Intracellular metabolite changes in human BT-474 breast cancer cells treated with the FASN inhibitor TVB-3166 for 24 h

TVB-3166 is a selective, orally available inhibitor of fatty acid synthase (FASN), the enzyme that builds palmitate from acetyl-CoA and malonyl-CoA. HER2-amplified BT-474 breast cancer cells were exposed to 5 µM TVB-3166 or DMSO vehicle for 24 h. Cell extracts were measured by targeted HILIC LC-MS/MS in positive ion mode.

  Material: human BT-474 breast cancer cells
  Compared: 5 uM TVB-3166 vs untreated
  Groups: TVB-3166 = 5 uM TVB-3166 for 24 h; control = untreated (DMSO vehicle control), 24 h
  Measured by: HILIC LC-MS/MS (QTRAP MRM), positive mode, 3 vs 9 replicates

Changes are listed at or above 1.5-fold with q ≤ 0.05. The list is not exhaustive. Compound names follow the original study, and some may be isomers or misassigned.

Of 39 compounds tested, 1 was higher and 2 lower in “TVB-3166” than in “control”.

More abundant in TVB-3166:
Name,Factor
Malonyl-CoA,20-fold

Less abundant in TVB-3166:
Name,Factor
Myristoyl-CoA,6.1-fold
CAR 18:2,2.5-fold

Malonyl-CoA builds up, as expected when its consumption by FASN is blocked. Myristoyl-CoA and linoleoylcarnitine (CAR 18:2) decrease. TVB-2640 produces the same pattern.